CYM1, Presequence protease, mitochondrial, Candida albicans

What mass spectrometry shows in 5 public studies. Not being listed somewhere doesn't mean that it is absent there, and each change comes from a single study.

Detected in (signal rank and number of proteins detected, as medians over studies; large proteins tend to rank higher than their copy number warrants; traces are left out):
• bone marrow-derived macrophages (Mus musculus with Candida albicans); rank 2600 of 9300 (1 study)
• cultured cells; rank 1600 of 3600 (3 studies, 1600 to 2100)

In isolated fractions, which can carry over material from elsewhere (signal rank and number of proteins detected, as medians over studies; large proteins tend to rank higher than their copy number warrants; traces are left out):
• cultured cells, mitochondria; rank 400 of 2000 (1 study)

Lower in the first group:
• Candida albicans SC5314 cells | Spider medium vs YNB minimal medium | 2.3× (n=4)